**rpl-32 – 60S ribosomal protein L32 in Caenorhabditis elegans**

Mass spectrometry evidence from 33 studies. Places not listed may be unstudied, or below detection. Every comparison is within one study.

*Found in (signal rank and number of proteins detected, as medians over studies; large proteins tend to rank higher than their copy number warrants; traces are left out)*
adult worm; no. 38 of 2100 (1 study)
gonad; no. 75 of 2500 (1 study)
whole body; no. 110 of 4700 (7 studies, 19 to 660)
whole animal; no. 120 of 4700 (4 studies, 29 to 1000)
whole organism; no. 140 of 3800 (7 studies, 62 to 400)
intestine; no. 110 of 2100 (1 study)
germline; no. 75 of 720 (1 study)
young adult; no. 200 of 3000 (4 studies, 92 to 440)
L4 larva; no. 150 of 1700 (1 study)
larva; no. 230 of 3300 (1 study)
embryo; no. 180 of 1900 (1 study)
whole worm; no. 270 of 1400 (1 study)
dauer larva; no. 460 of 3100 (1 study)

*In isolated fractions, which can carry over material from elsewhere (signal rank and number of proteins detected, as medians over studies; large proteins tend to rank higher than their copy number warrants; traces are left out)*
whole animal, polysomes; no. 82 of 2900 (1 study)
whole animal, insoluble fraction; no. 120 of 3900 (1 study)
whole-animal lysate, insoluble fraction; no. 190 of 2700 (1 study)
whole-animal lysate, soluble fraction; no. 310 of 4000 (1 study)
larva, soluble fraction; no. 200 of 790 (1 study)

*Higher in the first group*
added Hsp16.2 vs no added chaperone, in insoluble fraction of lysate from non-synchronized hsp-17 deletion Caenorhabditis elegans heated at 37 °C: 4.3x (n=4)

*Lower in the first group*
adult day 10 vs adult day 1, in single whole adult Caenorhabditis elegans worms: 2.3x (n=10)
adult day 5 vs adult day 1, in single whole adult Caenorhabditis elegans worms: 2.8x (n=11)
UV-B (60 mJ/cm2, 6 h) vs mock treatment, in whole L1 larvae of Caenorhabditis elegans (wild type N2): 1.6x (n=5)
day 5 vs day 1 of adulthood, wild type, in whole adult C. elegans worms: 2.4x (n=4)
day 15 vs day 1 of adulthood, wild type, in whole adult C. elegans worms: 5.7x (n=4)
tif-1A RNAi vs control RNAi at adult day 12, in whole adult Caenorhabditis elegans worms fed E. coli HT115: 1.8x (n=5)
adult day 12 vs adult day 2, both control RNAi, in whole adult Caenorhabditis elegans worms fed E. coli HT115: 1.9x (n=5)
metformin (100 mM) vs untreated, in wild-type worms, in whole wild-type Caenorhabditis elegans worms grown on E. coli: 1.8x (n=3)

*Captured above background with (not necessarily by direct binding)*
SUTU-7::TurboID pull-down vs SEC-61.B TurboID control, in streptavidin pull-downs of biotinylated proteins from whole L4/young adult Caenorhabditis elegans MP3 strain: 2.6x (n=3)